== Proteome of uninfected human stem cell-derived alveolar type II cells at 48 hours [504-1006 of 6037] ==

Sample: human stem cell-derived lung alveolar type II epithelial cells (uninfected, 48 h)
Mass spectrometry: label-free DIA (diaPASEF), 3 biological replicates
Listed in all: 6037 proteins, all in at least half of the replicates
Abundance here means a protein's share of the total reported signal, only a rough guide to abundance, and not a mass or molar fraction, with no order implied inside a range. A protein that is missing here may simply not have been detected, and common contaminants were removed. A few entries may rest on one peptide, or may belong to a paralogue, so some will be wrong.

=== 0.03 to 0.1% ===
ATP5PB – ATP synthase peripheral stalk subunit b, mitochondrial
CAP1 – Adenylyl cyclase-associated protein 1
CCT8 – T-complex protein 1 subunit theta
CRABP2 – Cellular retinoic acid-binding protein 2
DIABLO – Diablo IAP-binding mitochondrial protein
DPP4 – Dipeptidyl peptidase 4
GET3 – ATPase GET3
GGT1 – Glutathione hydrolase 1 proenzyme
HMGCL – Hydroxymethylglutaryl-CoA lyase, mitochondrial
HSPA4 – Heat shock 70 kDa protein 4
IARS2 – Isoleucine--tRNA ligase, mitochondrial
IMPDH2 – Inosine-5'-monophosphate dehydrogenase 2
ITGB6 – Integrin beta-6
LDHB – L-lactate dehydrogenase B chain
LETM1 – Mitochondrial proton/calcium exchanger protein
LSS – Lanosterol synthase
MARCKSL1 – MARCKS-related protein
MGST2 – Microsomal glutathione S-transferase 2
NDUFB4 – NADH dehydrogenase [ubiquinone] 1 beta subcomplex subunit 4
NIT2 – Omega-amidase NIT2
NSF – Vesicle-fusing ATPase
OLFM2 – Noelin-2
PDHA1 – Pyruvate dehydrogenase E1 component subunit alpha, somatic form, mitochondrial
PLS3 – Plastin-3
PSMA6 – Proteasome subunit alpha type-6
PSMC6 – 26S proteasome regulatory subunit 10B
RPN2 – Dolichyl-diphosphooligosaccharide--protein glycosyltransferase subunit 2
RPS20 – Small ribosomal subunit protein uS10
RPS21 – Small ribosomal subunit protein eS21
SDHA – Succinate dehydrogenase [ubiquinone] flavoprotein subunit, mitochondrial
STIP1 – Stress-induced-phosphoprotein 1
TPD52L2 – Tumor protein D54
TXNDC17 – Thioredoxin domain-containing protein 17
UBE2V1 – Ubiquitin-conjugating enzyme E2 variant 1

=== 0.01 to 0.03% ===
AASS – Alpha-aminoadipic semialdehyde synthase, mitochondrial
ABAT – 4-aminobutyrate aminotransferase, mitochondrial
ABHD10 – Palmitoyl-protein thioesterase ABHD10, mitochondrial
ACAA1 – 3-ketoacyl-CoA thiolase, peroxisomal
ACAD9 – Complex I assembly factor ACAD9, mitochondrial
ACADM – Medium-chain specific acyl-CoA dehydrogenase, mitochondrial
ACADVL – Very long-chain specific acyl-CoA dehydrogenase, mitochondrial
ACAP1 – Arf-GAP with coiled-coil, ANK repeat and PH domain-containing protein 1
ACOT13 – Acyl-coenzyme A thioesterase 13
ACOT2 – Acyl-coenzyme A thioesterase 2, mitochondrial
ACOT9 – Acyl-coenzyme A thioesterase 9, mitochondrial
ACP1 – Low molecular weight phosphotyrosine protein phosphatase
ACSL5 – Long-chain-fatty-acid--CoA ligase 5
ACSS2 – Acetyl-coenzyme A synthetase, cytoplasmic
ACTL6A – Actin-like protein 6A
ACTN1 – Alpha-actinin-1
ACTR1A – Alpha-centractin
ADAM10 – Disintegrin and metalloproteinase domain-containing protein 10
ADK – Adenosine kinase
ADPRHL1 – Inactive ADP-ribosyltransferase ARH2
AFG3L2 – Mitochondrial inner membrane m-AAA protease component AFG3L2
AGRN – Agrin
AHCY – Adenosylhomocysteinase
AK1 – Adenylate kinase isoenzyme 1
AKR1A1 – Aldo-keto reductase family 1 member A1
ALDH1B1 – Aldehyde dehydrogenase X, mitochondrial
ALDH9A1 – 4-trimethylaminobutyraldehyde dehydrogenase
ALG5 – Dolichyl-phosphate beta-glucosyltransferase
ALYREF – THO complex subunit 4
AMIGO1 – Amphoterin-induced protein 1
ANXA4 – Annexin A4
ANXA7 – Annexin A7
AP2M1 – AP-2 complex subunit mu
APEH – Acylamino-acid-releasing enzyme
APEX1 – DNA repair nuclease/redox regulator APEX1
APP – Amyloid-beta precursor protein
APRT – Adenine phosphoribosyltransferase
ARF4 – ADP-ribosylation factor 4
ARHGDIA – Rho GDP-dissociation inhibitor 1
ARPC1B – Actin-related protein 2/3 complex subunit 1B
ATAD3A – ATPase family AAA domain-containing protein 3A
ATIC – Bifunctional purine biosynthesis protein ATIC
ATP13A1 – Endoplasmic reticulum transmembrane helix translocase
ATP2B4 – Plasma membrane calcium-transporting ATPase 4
ATP5F1E – ATP synthase F(1) complex subunit epsilon, mitochondrial
ATP5MC1/ATP5MC3/ATP5MC2 – ATP synthase F(0) complex subunit C1, mitochondrial
ATP6AP1 – V-type proton ATPase subunit S1
ATP6V0A1 – V-type proton ATPase 116 kDa subunit a 1
ATP6V1A – V-type proton ATPase catalytic subunit A
ATP6V1D – V-type proton ATPase subunit D
ATP6V1E1 – V-type proton ATPase subunit E 1
BAX – Apoptosis regulator BAX
BCLAF1 – Bcl-2-associated transcription factor 1
BDH1 – D-beta-hydroxybutyrate dehydrogenase, mitochondrial
BDH2 – Dehydrogenase/reductase SDR family member 6
BSG – Basigin
C8orf82 – UPF0598 protein C8orf82
CALM1/CALM2/CALM3 – Calmodulin-1
CAPG – Macrophage-capping protein
CAPN1 – Calpain-1 catalytic subunit
CAPN2 – Calpain-2 catalytic subunit
CAPNS1 – Calpain small subunit 1
CAPZA2 – F-actin-capping protein subunit alpha-2
CBX1 – Chromobox protein homolog 1
CCT2 – T-complex protein 1 subunit beta
CCT4 – T-complex protein 1 subunit delta
CCT5 – T-complex protein 1 subunit epsilon
CCT6A – T-complex protein 1 subunit zeta
CCT7 – T-complex protein 1 subunit eta
CD151 – CD151 antigen
CD48 – CD48 antigen
CD63 – CD63 antigen
CDC37 – Hsp90 co-chaperone Cdc37
CDC5L – Cell division cycle 5-like protein
CDH1 – Cadherin-1
CEACAM5 – Cell adhesion molecule CEACAM5
CHMP4B – Charged multivesicular body protein 4b
CLINT1 – Clathrin interactor 1
CLTB – Clathrin light chain B
CMC1 – COX assembly mitochondrial protein homolog
CNN2 – Calponin-2
CNPY2 – Protein canopy homolog 2
CNPY3 – Protein canopy homolog 3
COA3 – Cytochrome c oxidase assembly factor 3 homolog, mitochondrial
COA6 – Cytochrome c oxidase assembly factor 6 homolog
COL4A3 – Collagen alpha-3(IV) chain
COPZ1 – Coatomer subunit zeta-1
COX20 – Cytochrome c oxidase assembly protein COX20, mitochondrial
COX6A1 – Cytochrome c oxidase subunit 6A1, mitochondrial
COX6C – Cytochrome c oxidase subunit 6C
COX7A2L – Cytochrome c oxidase subunit 7A2-like, mitochondrial
CPSF1 – Cleavage and polyadenylation specificity factor subunit 1
CPT2 – Carnitine O-palmitoyltransferase 2, mitochondrial
CPVL – Probable serine carboxypeptidase CPVL
CSRP1 – Cysteine and glycine-rich protein 1
CTNND2 – Catenin delta-2
CTTN – Src substrate cortactin
CUTA – Protein CutA
CXADR – Coxsackievirus and adenovirus receptor
CYB5R3 – NADH-cytochrome b5 reductase 3
DAP3 – Small ribosomal subunit protein mS29
DAZAP1 – DAZ-associated protein 1
DBI – Acyl-CoA-binding protein
DBN1 – Drebrin
DBNL – Drebrin-like protein
DCLK1 – Serine/threonine-protein kinase DCLK1
DDAH1 – N(G),N(G)-dimethylarginine dimethylaminohydrolase 1
DDI2 – Protein DDI1 homolog 2
DDOST – Dolichyl-diphosphooligosaccharide--protein glycosyltransferase 48 kDa subunit
DDX1 – ATP-dependent RNA helicase DDX1
DDX17 – Probable ATP-dependent RNA helicase DDX17
DDX19A – ATP-dependent RNA helicase DDX19A
DDX21 – Nucleolar RNA helicase 2
DDX3X – ATP-dependent RNA helicase DDX3X
DGLUCY – D-glutamate cyclase, mitochondrial
DHRS7 – Dehydrogenase/reductase SDR family member 7
DHX15 – ATP-dependent RNA helicase DHX15
DKC1 – H/ACA ribonucleoprotein complex subunit DKC1
DLAT – Dihydrolipoyllysine-residue acetyltransferase component of pyruvate dehydrogenase complex, mitochondrial
DNAJB1 – DnaJ homolog subfamily B member 1
DNAJB11 – DnaJ homolog subfamily B member 11
DNAJB4 – DnaJ homolog subfamily B member 4
DPP3 – Dipeptidyl peptidase 3
DSG2 – Desmoglein-2
DSP – Desmoplakin
DUT – Deoxyuridine 5'-triphosphate nucleotidohydrolase, mitochondrial
DYNC1H1 – Cytoplasmic dynein 1 heavy chain 1
DYNLL1 – Dynein light chain 1, cytoplasmic
EBNA1BP2 – Probable rRNA-processing protein EBP2
ECI1 – Enoyl-CoA delta isomerase 1, mitochondrial
ECI2 – Enoyl-CoA delta isomerase 2
EHD1 – EH domain-containing protein 1
EIF4A2 – Eukaryotic initiation factor 4A-II
EIF4G1 – Eukaryotic translation initiation factor 4 gamma 1
EIF5A – Eukaryotic translation initiation factor 5A-1
EMC1 – ER membrane protein complex subunit 1
EMC2 – ER membrane protein complex subunit 2
EMD – Emerin
ENDOD1 – Endonuclease domain-containing 1 protein
ENO2 – Gamma-enolase
EPPK1 – Epiplakin
EPS8L2 – Epidermal growth factor receptor kinase substrate 8-like protein 2
ERBIN – Erbin
ERLIN2 – Erlin-2
ERO1A – ERO1-like protein alpha
ERP44 – Endoplasmic reticulum resident protein 44
ESD – S-formylglutathione hydrolase
ESYT2 – Extended synaptotagmin-2
ETHE1 – Persulfide dioxygenase ETHE1, mitochondrial
FAHD2A – Oxaloacetate tautomerase FAHD2A, mitochondrial
FAM136A – Protein FAM136A
FAU – Ubiquitin-like FUBI-ribosomal protein eS30 fusion protein
FDXR – NADPH:adrenodoxin oxidoreductase, mitochondrial
FH – Fumarate hydratase, mitochondrial
FKBP3 – Peptidyl-prolyl cis-trans isomerase FKBP3
FKBP9 – Peptidyl-prolyl cis-trans isomerase FKBP9
FLOT2 – Flotillin-2
FN1 – Fibronectin
FOLR1 – Folate receptor alpha
FTH1 – Ferritin heavy chain
FTL – Ferritin light chain
G6PD – Glucose-6-phosphate 1-dehydrogenase
GALNT2 – Polypeptide N-acetylgalactosaminyltransferase 2
GATD3 – Glutamine amidotransferase-like class 1 domain-containing protein 3, mitochondrial
GBA1 – Lysosomal acid glucosylceramidase
GCSH – Glycine cleavage system H protein, mitochondrial
GFM1 – Elongation factor G, mitochondrial
GGCT – Gamma-glutamylcyclotransferase
GGH – Gamma-glutamyl hydrolase
GLRX3 – Glutaredoxin-3
GLS – Glutaminase kidney isoform, mitochondrial
GM2A – Ganglioside GM2 activator
GMFB – Glia maturation factor beta
GNAS – Guanine nucleotide-binding protein G(s) subunit alpha isoforms short
GNG5 – Guanine nucleotide-binding protein G(I)/G(S)/G(O) subunit gamma-5
GPI – Glucose-6-phosphate isomerase
GPRC5A – Retinoic acid-induced protein 3
GPX1 – Glutathione peroxidase 1
GRHPR – Glyoxylate reductase/hydroxypyruvate reductase
GRN – Progranulin
GRSF1 – G-rich sequence factor 1
GSTK1 – Glutathione S-transferase kappa 1
GSTO1 – Glutathione S-transferase omega-1
H1-10 – Histone H1.10
H1-3 – Histone H1.3
HADH – Hydroxyacyl-coenzyme A dehydrogenase, mitochondrial
HDLBP – Vigilin
HEBP1 – Heme-binding protein 1
HEXA – Beta-hexosaminidase subunit alpha
HM13 – Signal peptide peptidase
HMGA1 – High mobility group protein HMG-I/HMG-Y
HMGN2 – Non-histone chromosomal protein HMG-17
HNRNPAB – Heterogeneous nuclear ribonucleoprotein A/B
HNRNPF – Heterogeneous nuclear ribonucleoprotein F
HNRNPR – Heterogeneous nuclear ribonucleoprotein R
HNRNPUL1 – Heterogeneous nuclear ribonucleoprotein U-like protein 1
HNRNPUL2 – Heterogeneous nuclear ribonucleoprotein U-like protein 2
IBA57 – Iron-sulfur cluster assembly factor IBA57, mitochondrial
ICAM5 – Intercellular adhesion molecule 5
IDH3A – Isocitrate dehydrogenase [NAD] subunit alpha, mitochondrial
IDI1 – Isopentenyl-diphosphate Delta-isomerase 1
IGF2BP2 – Insulin-like growth factor 2 mRNA-binding protein 2
IGF2R – Cation-independent mannose-6-phosphate receptor
ILF2 – Interleukin enhancer-binding factor 2
IQGAP1 – Ras GTPase-activating-like protein IQGAP1
IST1 – IST1 homolog
ITGA3 – Integrin alpha-3
ITPR3 – Inositol 1,4,5-trisphosphate-gated calcium channel ITPR3
JTB – Protein JTB
KHDRBS1 – KH domain-containing, RNA-binding, signal transduction-associated protein 1
KIF5B – Kinesin-1 heavy chain
KPNB1 – Importin subunit beta-1
LAMB2 – Laminin subunit beta-2
LAMB3 – Laminin subunit beta-3
LAMC2 – Laminin subunit gamma-2
LAMTOR3 – Ragulator complex protein LAMTOR3
LAP3 – Cytosol aminopeptidase
LGALS3 – Galectin-3
LRPAP1 – Alpha-2-macroglobulin receptor-associated protein
LTA4H – Leukotriene A-4 hydrolase
MACROD1 – ADP-ribose glycohydrolase MACROD1
MANBA – Beta-mannosidase
MAP4 – Microtubule-associated protein 4
MARS1 – Methionine--tRNA ligase, cytoplasmic
MAT2A – S-adenosylmethionine synthase isoform type-2
MBOAT7 – Membrane-bound acylglycerophosphatidylinositol O-acyltransferase MBOAT7
MCCC1 – Methylcrotonoyl-CoA carboxylase subunit alpha, mitochondrial
ME2 – NAD-dependent malic enzyme, mitochondrial
MECP2 – Methyl-CpG-binding protein 2
MIX23 – Protein MIX23
MMUT – Methylmalonyl-CoA mutase, mitochondrial
MRPL12 – Large ribosomal subunit protein bL12m
MRPL40 – Large ribosomal subunit protein mL40
MRPL41 – Large ribosomal subunit protein mL41
MRPL43 – Large ribosomal subunit protein mL43
MRPL47 – Large ribosomal subunit protein uL29m
MRPS18B – Small ribosomal subunit protein mS40
MRPS23 – Small ribosomal subunit protein mS23
MRPS31 – Small ribosomal subunit protein mS31
MSN – Moesin
MTCH2 – Mitochondrial carrier homolog 2
MTDH – Protein LYRIC
MTHFD1 – C-1-tetrahydrofolate synthase, cytoplasmic
MTX1 – Metaxin-1
MUC1 – Mucin-1
MXRA8 – Matrix remodeling-associated protein 8
MYDGF – Myeloid-derived growth factor
NACA4P – Putative nascent polypeptide-associated complex subunit alpha-like protein
NAGA – Alpha-N-acetylgalactosaminidase
NAGLU – Alpha-N-acetylglucosaminidase
NAMPT – Nicotinamide phosphoribosyltransferase
NAP1L4 – Nucleosome assembly protein 1-like 4
NDUFA2 – NADH dehydrogenase [ubiquinone] 1 alpha subcomplex subunit 2
NDUFA5 – NADH dehydrogenase [ubiquinone] 1 alpha subcomplex subunit 5
NDUFA7 – NADH dehydrogenase [ubiquinone] 1 alpha subcomplex subunit 7
NDUFAF2 – NADH dehydrogenase [ubiquinone] 1 alpha subcomplex assembly factor 2
NDUFB11 – NADH dehydrogenase [ubiquinone] 1 beta subcomplex subunit 11, mitochondrial
NDUFB3 – NADH dehydrogenase [ubiquinone] 1 beta subcomplex subunit 3
NDUFB8 – NADH dehydrogenase [ubiquinone] 1 beta subcomplex subunit 8, mitochondrial
NDUFS4 – NADH dehydrogenase [ubiquinone] iron-sulfur protein 4, mitochondrial
NDUFS6 – NADH dehydrogenase [ubiquinone] iron-sulfur protein 6, mitochondrial
NDUFS7 – NADH dehydrogenase [ubiquinone] iron-sulfur protein 7, mitochondrial
NDUFS8 – NADH dehydrogenase [ubiquinone] iron-sulfur protein 8, mitochondrial
NDUFV1 – NADH dehydrogenase [ubiquinone] flavoprotein 1, mitochondrial
NDUFV2 – NADH dehydrogenase [ubiquinone] flavoprotein 2, mitochondrial
NHP2 – H/ACA ribonucleoprotein complex subunit 2
NIBAN2 – Protein Niban 2
NOMO1 – BOS complex subunit NOMO1
NOP2 – 28S rRNA (cytosine(4447)-C(5))-methyltransferase
NPEPPS – Puromycin-sensitive aminopeptidase
NSFL1C – NSFL1 cofactor p47
NUCB1 – Nucleobindin-1
NUMA1 – Nuclear mitotic apparatus protein 1
NUP93 – Nuclear pore complex protein Nup93
NUTF2 – Nuclear transport factor 2
OCIAD2 – OCIA domain-containing protein 2
OTUB1 – Ubiquitin thioesterase OTUB1
P4HA1 – Prolyl 4-hydroxylase subunit alpha-1
PA2G4 – Proliferation-associated protein 2G4
PABPN1 – Polyadenylate-binding protein 2
PAFAH1B3 – Platelet-activating factor acetylhydrolase IB subunit alpha1
PAICS – Bifunctional phosphoribosylaminoimidazole carboxylase/phosphoribosylaminoimidazole succinocarboxamide synthetase
PAK2 – Serine/threonine-protein kinase PAK 2
PARP1 – Poly [ADP-ribose] polymerase 1
PBDC1 – Protein PBDC1
PCBD1 – Pterin-4-alpha-carbinolamine dehydratase
PCCB – Propionyl-CoA carboxylase beta chain, mitochondrial
PDCD6IP – Programmed cell death 6-interacting protein
PELP1 – Proline-, glutamic acid- and leucine-rich protein 1
PFDN1 – Prefoldin subunit 1
PFDN2 – Prefoldin subunit 2
PFN2 – Profilin-2
PHF5A – PHD finger-like domain-containing protein 5A
PHGDH – D-3-phosphoglycerate dehydrogenase
PHPT1 – 14 kDa phosphohistidine phosphatase
PI4KA – Phosphatidylinositol 4-kinase alpha
PICALM – Phosphatidylinositol-binding clathrin assembly protein
PLBD2 – Putative phospholipase B-like 2
PLXNB2 – Plexin-B2
PNPT1 – Polyribonucleotide nucleotidyltransferase 1, mitochondrial
POTEI – POTE ankyrin domain family member I
PPA2 – Inorganic pyrophosphatase 2, mitochondrial
PPIF – Peptidyl-prolyl cis-trans isomerase F, mitochondrial
PPM1A – Protein phosphatase 1A
PPP1CA – Serine/threonine-protein phosphatase PP1-alpha catalytic subunit
PPP1CB – Serine/threonine-protein phosphatase PP1-beta catalytic subunit
PPP2CA – Serine/threonine-protein phosphatase 2A catalytic subunit alpha isoform
PPT1 – Palmitoyl-protein thioesterase 1
PRKDC – DNA-dependent protein kinase catalytic subunit
PRPF40A – Pre-mRNA-processing factor 40 homolog A
PRPF6 – Pre-mRNA-processing factor 6
PRRC1 – Protein PRRC1
PSMA1 – Proteasome subunit alpha type-1
PSMA5 – Proteasome subunit alpha type-5
PSMA7 – Proteasome subunit alpha type-7
PSMC1 – 26S proteasome regulatory subunit 4
PSMC2 – 26S proteasome regulatory subunit 7
PSMC3 – 26S proteasome regulatory subunit 6A
PSMC4 – 26S proteasome regulatory subunit 6B
PSMD1 – 26S proteasome non-ATPase regulatory subunit 1
PSMD11 – 26S proteasome non-ATPase regulatory subunit 11
PSMD7 – 26S proteasome non-ATPase regulatory subunit 7
PSME1 – Proteasome activator complex subunit 1
PSME2 – Proteasome activator complex subunit 2
PSPC1 – Paraspeckle component 1
PUF60 – Poly(U)-binding-splicing factor PUF60
PYCR2 – Pyrroline-5-carboxylate reductase 2
PYGL – Glycogen phosphorylase, liver form
RAB10 – Ras-related protein Rab-10
RAB14 – Ras-related protein Rab-14
RAB18 – Ras-related protein Rab-18
RAB1A – Ras-related protein Rab-1A
RAB2A – Ras-related protein Rab-2A
RAB34 – Ras-related protein Rab-34
RAB5A – Ras-related protein Rab-5A
RAB5B – Ras-related protein Rab-5B
RALY – RNA-binding protein Raly
RANGAP1 – Ran GTPase-activating protein 1
RAP1A – Ras-related protein Rap-1A
RAP1B – Ras-related protein Rap-1b
RBBP4 – Histone-binding protein RBBP4
RCN1 – Reticulocalbin-1
RHOA – Transforming protein RhoA
RHOG – Rho-related GTP-binding protein RhoG
RNASE1 – Ribonuclease pancreatic
RNH1 – Ribonuclease inhibitor
RNPEP – Aminopeptidase B
RNPS1 – RNA-binding protein with serine-rich domain 1
RPL10 – Large ribosomal subunit protein uL16
RPL10A – Large ribosomal subunit protein uL1
RPL13A – Large ribosomal subunit protein uL13
RPL14 – Large ribosomal subunit protein eL14
RPL15 – Large ribosomal subunit protein eL15
RPL17 – Large ribosomal subunit protein uL22
RPL19 – Large ribosomal subunit protein eL19
RPL23 – Large ribosomal subunit protein uL14
RPL30 – Large ribosomal subunit protein eL30
RPL31 – Large ribosomal subunit protein eL31
RPL5 – Large ribosomal subunit protein uL18
RPL8 – Large ribosomal subunit protein uL2
RPLP0P6 – Putative ribosomal protein uL10-like
RPRD1B – Regulation of nuclear pre-mRNA domain-containing protein 1B
RPS11 – Small ribosomal subunit protein uS17
RPS16 – Small ribosomal subunit protein uS9
RPS19 – Small ribosomal subunit protein eS19
RPS25 – Small ribosomal subunit protein eS25
RPS27L – Ribosomal protein eS27-like
RPS28 – Small ribosomal subunit protein eS28
RPS4X – Small ribosomal subunit protein eS4, X isoform
RPS7 – Small ribosomal subunit protein eS7
RSL1D1 – Ribosomal L1 domain-containing protein 1
RUVBL2 – RuvB-like 2
SAFB – Scaffold attachment factor B1
SAFB2 – Scaffold attachment factor B2
SAP18 – Histone deacetylase complex subunit SAP18
SARG – Specifically androgen-regulated gene protein
SARNP – SAP domain-containing ribonucleoprotein
SARS2 – Serine--tRNA ligase, mitochondrial
SCCPDH – Saccharopine dehydrogenase-like oxidoreductase
SCO1 – Protein SCO1 homolog, mitochondrial
SDF2L1 – Stromal cell-derived factor 2-like protein 1
SDR39U1 – Epimerase family protein SDR39U1
SEC23A – Protein transport protein Sec23A
SEC24C – Protein transport protein Sec24C
SEC31A – Protein transport protein Sec31A
SEC62 – Translocation protein SEC62
SELENOF – Selenoprotein F
SEPHS1 – Selenide, water dikinase 1
SET – Protein SET
SF3A1 – Splicing factor 3A subunit 1
SF3B2 – Splicing factor 3B subunit 2
SFN – 14-3-3 protein sigma
SFTPA2 – Pulmonary surfactant-associated protein A2
SFXN2 – Sideroflexin-2
SGTA – Small glutamine-rich tetratricopeptide repeat-containing protein alpha
SH3BGRL3 – SH3 domain-binding glutamic acid-rich-like protein 3
SH3GL1 – Endophilin-A2
SLC25A4 – ADP/ATP translocase 1
SLC25A5 – ADP/ATP translocase 2
SLC3A2 – Amino acid transporter heavy chain SLC3A2
SLC44A2 – Choline transporter-like protein 2
SMC1A – Structural maintenance of chromosomes protein 1A
SND1 – Staphylococcal nuclease domain-containing protein 1
SNRNP200 – U5 small nuclear ribonucleoprotein 200 kDa helicase
SNRPA1 – U2 small nuclear ribonucleoprotein A'
SNRPF – Small nuclear ribonucleoprotein F
SNX5 – Sorting nexin-5
SOD2 – Superoxide dismutase [Mn], mitochondrial
SPCS1 – Signal peptidase complex subunit 1
SPTBN1 – Spectrin beta chain, non-erythrocytic 1
SQSTM1 – Sequestosome-1
SRP14 – Signal recognition particle 14 kDa protein
SRPRB – Signal recognition particle receptor subunit beta
SRSF10 – Serine/arginine-rich splicing factor 10
SRSF9 – Serine/arginine-rich splicing factor 9
ST13 – Hsc70-interacting protein
STK25 – Serine/threonine-protein kinase 25
STMN1 – Stathmin
SUMF2 – Inactive C-alpha-formylglycine-generating enzyme 2
SUMO2 – Small ubiquitin-related modifier 2
SURF1 – Surfeit locus protein 1
TACSTD2 – Tumor-associated calcium signal transducer 2
TALDO1 – Transaldolase
TARDBP – TAR DNA-binding protein 43
TBCA – Tubulin-specific chaperone A
TECR – Very-long-chain enoyl-CoA reductase
TFAM – Transcription factor A, mitochondrial
TFG – Protein TFG
THOC3 – THO complex subunit 3
TIMM10 – Mitochondrial import inner membrane translocase subunit Tim10
TIMM22 – Mitochondrial import inner membrane translocase subunit Tim22
TIMM44 – Mitochondrial import inner membrane translocase subunit TIM44
TIMM8B – Mitochondrial import inner membrane translocase subunit Tim8 B
TLN1 – Talin-1
TM9SF3 – Transmembrane 9 superfamily member 3
TMCO1 – Calcium load-activated calcium channel
TMED4 – Transmembrane emp24 domain-containing protein 4
TMED7 – Transmembrane emp24 domain-containing protein 7
TMEM165 – Putative divalent cation/proton antiporter TMEM165
TMEM184C – Transmembrane protein 184C
TMEM43 – Transmembrane protein 43
TMPO – Lamina-associated polypeptide 2, isoforms beta/gamma
TMT1A – Thiol S-methyltransferase TMT1A
TMX4 – Thioredoxin-related transmembrane protein 4
TOMM70 – Mitochondrial import receptor subunit TOM70
TP53I3 – Quinone oxidoreductase PIG3
TPD52 – Tumor protein D52
TRA2A – Transformer-2 protein homolog alpha
TRAP1 – Heat shock protein 75 kDa, mitochondrial
TRMT10C – tRNA methyltransferase 10 homolog C
TSFM – Elongation factor Ts, mitochondrial
TSPAN13 – Tetraspanin-13
TSPAN6 – Tetraspanin-6
TSTD1 – Thiosulfate:glutathione sulfurtransferase
TUBA1C – Tubulin alpha-1C chain
TUBA4A – Tubulin alpha-4A chain
TUBB6 – Tubulin beta-6 chain
TXNDC12 – Thioredoxin domain-containing protein 12
UBE2L3 – Ubiquitin-conjugating enzyme E2 L3
UCHL3 – Ubiquitin carboxyl-terminal hydrolase isozyme L3
UQCRQ – Cytochrome b-c1 complex subunit 8
USP5 – Ubiquitin carboxyl-terminal hydrolase 5
VAMP8 – Vesicle-associated membrane protein 8
VARS1 – Valine--tRNA ligase
VCAN – Versican core protein
VDAC3 – Non-selective voltage-gated ion channel VDAC3
VKORC1 – Vitamin K epoxide reductase complex subunit 1
YBX1 – Y-box-binding protein 1
ZNF692 – Zinc finger protein 692